Title: Mus musculus Pglyrp1 Peptidoglycan recognition protein 1

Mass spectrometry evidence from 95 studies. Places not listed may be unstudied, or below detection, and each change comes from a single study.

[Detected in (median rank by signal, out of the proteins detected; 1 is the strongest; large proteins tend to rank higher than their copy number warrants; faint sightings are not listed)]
- blood myeloid cells; no. 55 of 6000 (1 study)
- forearm bone; no. 94 of 6400 (1 study)
- calvaria; no. 88 of 4600 (1 study)
- Hoxb8-derived neutrophils; no. 82 of 3900 (1 study)
- pelvis; no. 110 of 6100 (1 study)
- saliva; no. 79 of 2700 (1 study)
- bone marrow; no. 130 of 2600 (4 studies, 68 to 430)
- bone marrow neutrophils; no. 180 of 3700 (4 studies, 10 to 250)
- femur; no. 190 of 3700 (2 studies, 140 to 240)
- oral lavage; no. 66 of 200 (1 study)
- lung neutrophils; no. 330 of 4000 (2 studies, 290 to 370)
- cerebrospinal fluid; no. 180 of 900 (8 studies, middle half 150 to 220)
- tear fluid; no. 260 of 1300 (2 studies, 240 to 270)
- monocytic MDSCs; no. 310 of 1900 (1 study)
- feces (microbial community with Mus musculus); no. 280 of 750 (1 study)
- intestinal epithelial cells; no. 980 of 7300 (1 study)
- Paneth cells (Mus musculus with Salmonella enterica); no. 800 of 4600 (1 study)
- lineage-negative bone marrow cells; no. 820 of 4000 (1 study)
- blood plasma; no. 660 of 2400 (1 study)
- sublingual gland; no. 840 of 3900 (1 study)
- spleen; no. 1200 of 7900 (6 studies, 470 to 5200)
- cochlea; no. 500 of 1300 (1 study)
- cecal contents (microbial community with Mus musculus); no. 600 of 1800 (1 study)
- urine; no. 520 of 1300 (2 studies, 380 to 660)
- Paneth cells; no. 1000 of 4600 (1 study)
- synovial fluid; no. 720 of 2000 (1 study)
- splenic red pulp macrophages; no. 1800 of 6400 (1 study)
- bronchoalveolar lavage fluid; no. 1000 of 1900 (2 studies, 160 to 1800)
- preosteoclasts; no. 2200 of 5600 (1 study)
- glomerulus; no. 2500 of 6300 (1 study)
- jejunum; no. 2600 of 6700 (2 studies, 2500 to 2700)
- pancreatic cancer organoids; no. 2300 of 5100 (1 study)
- colon; no. 2200 of 4400 (6 studies, 1100 to 2900)
- hepatoma cells; no. 3100 of 8600 (1 study)
- colon epithelium (Mus musculus with Citrobacter rodentium); no. 2700 of 6300 (1 study)
- cecum; no. 2300 of 4200 (1 study)
- colon epithelial cells; no. 3000 of 6800 (3 studies, 2500 to 4500)
- intestinal crypts; no. 2400 of 4100 (1 study)
- lung; no. 3000 of 6000 (10 studies, middle half 1800 to 3200)
- small intestine epithelium; no. 2700 of 4900 (1 study)
- intestinal organoids; no. 2700 of 4600 (3 studies, 1300 to 2800)
- blood basophils; no. 2600 of 3700 (1 study)
- distal colon; no. 3300 of 6000 (1 study)
- Hoxb8 progenitor cells; no. 2900 of 4800 (1 study)
- lung tumor; no. 3200 of 5500 (1 study)
- ileum; no. 3400 of 6100 (1 study)
- intestine; no. 3900 of 7800 (2 studies, 2700 to 5200)
- liver; no. 3800 of 6800 (5 studies, 2300 to 5600)
- small intestine; no. 4000 of 6900 (1 study)
- proximal colon; no. 3700 of 5900 (1 study)
- stomach; no. 4900 of 8000 (2 studies, 4000 to 5700)
- blood progenitor cells; no. 5600 of 8300 (1 study)

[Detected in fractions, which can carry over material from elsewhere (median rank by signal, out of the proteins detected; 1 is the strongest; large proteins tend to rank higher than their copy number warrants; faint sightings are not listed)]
- bone marrow neutrophils, neutrophil extracellular traps (Mus musculus with SFTS virus); no. 25 of 4200 (1 study)
- bone marrow neutrophils, neutrophil extracellular traps; no. 50 of 4600 (1 study)
- prostate organoids, culture medium; no. 45 of 310 (1 study)
- feces, extracellular proteins (Mus musculus with microbial community); no. 100 of 370 (1 study)
- 8661 pancreatic cancer cells, culture medium; no. 340 of 2600 (1 study)
- blood serum, depleted of abundant proteins; no. 460 of 1700 (2 studies, 210 to 710)
- bone marrow, membranes; no. 1300 of 8500 (1 study)

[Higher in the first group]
- amniotic fluid of mouse fetuses | day 17 vs day 15 | quantified only in day 17 (n=3)
- amniotic fluid of mouse fetuses | day 17 vs day 11 | quantified only in day 17 (n=3)
- bronchoalveolar lavage fluid of mice | LPS (48 h) vs unchallenged, wild type mice | 5.5-fold
- bronchoalveolar lavage fluid of mice | LPS (48 h) vs unchallenged, mannose receptor knockout mice | 5.3-fold
- mouse CD8 T cells activated and expanded in culture for 8 days | Dot1l knockout vs wild type | 2.2-fold (n=4)
- mouse CD8 T cells activated and expanded in culture for 8 days | SGC-0946 vs DMSO | 1.7-fold (n=4)
- EpCAM+ colonic epithelial cells sorted from distal colon of C57BL/6 mice | wild-type C. rodentium-attached cells (6 dpi) vs uninfected | 5-fold (n=3)
- EpCAM+ colonic epithelial cells sorted from distal colon of C57BL/6 mice | CRM12 C. rodentium-attached cells (6 dpi) vs uninfected | 3.2-fold (n=3)
- distal colon of mice | treated vs untreated | 1.7-fold (n=8)
- neutrophils differentiated from mouse Hoxb8 cells for 4 days vs mouse Hoxb8 cell-derived progenitors, before differentiation | day 4 neutrophils vs day 0 progenitors, control cells | 91-fold (n=3)
- intestinal epithelial cells isolated from the colon of mice | wild-type Citrobacter rodentium infection vs uninfected | 2.2-fold (n=2)
- small intestinal organoids from VillinCreER T2 Cdk8 flox/flox Cdk19 knockout mice | 4-OHT-induced Cdk8 deletion (Cdk8/19 knockout) vs ethanol vehicle | 1.8-fold (n=3)
- lung of adult male C57BL/6 mice | LPS plus insulin vs saline control | quantified only in LPS + insulin (n=3)
- purified monocytic myeloid-derived suppressor cells differentiated ex vivo from bone marrow of C57BL/6 mice vs ex vivo differentiated bone marrow-derived myeloid cells of C57BL/6 mice cultured in B16F0-MCSF conditioned medium | monocytic MDSC vs TAM | 5.1-fold (n=3)
- secreted proteins in conditioned medium of mouse prostate organoids carrying a doxycycline-inducible ERG vector | doxycycline-induced ERG expression vs untreated | 4.1-fold (n=4)
- proximal colon of mice | treated vs untreated | 2.3-fold (n=8)
- tear fluid of C57BL/6 mice | aged vs young, in males | 2-fold (n=11)
- 24 h urine collections from adult LRP2(fl/fl);apoE-Cre mice | proximal tubule megalin deletion vs Cre-negative control, before cardiac arrest and CPR | 3.3-fold (n=2)

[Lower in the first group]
- FACS-sorted blood progenitor cells from mice | GATA-2 -77 enhancer mutant vs wild type | 7.4-fold (n=3)
- serum of mice | H. pylori gavage (4 weeks) vs water gavage | 4.2-fold (n=6)
- membrane fraction of bone marrow cells from INR leukemic mice cultured ex vivo | methyl beta-cyclodextrin (24 h) vs vehicle | 2.8-fold (n=3)
- membrane fraction of bone marrow cells from INR leukemic mice co-cultured with bone marrow endothelial cells | Compound 27 Elovl1 inhibitor (7 days) vs vehicle | quantified only in 7 d vehicle (n=3)
- cecum of adult female C57BL/6J mice | germ-free vs conventional microbiota | 3.8-fold (n=7)
- cochleae of male BALB/c mice vs cochleae of adult male BALB/c mice | neonatal vs normal-hearing adult | quantified only in Normal adult (n=3)
- liver of mice fed a choline-deficient, L-amino acid-defined, high-fat diet | Cideb ASO vs control ASO, both on CDAHFD | 1.6-fold (n=6)
- back skin of adult mice | zileuton vs vehicle gel, both with imiquimod | 7.5-fold (n=6)
- back skin of adult mice | cligosiban vs vehicle gel, both with imiquimod | 17-fold (n=6)
- back skin of adult mice | anti-IL-17RA antibody vs vehicle gel, both with imiquimod | 14-fold (n=6)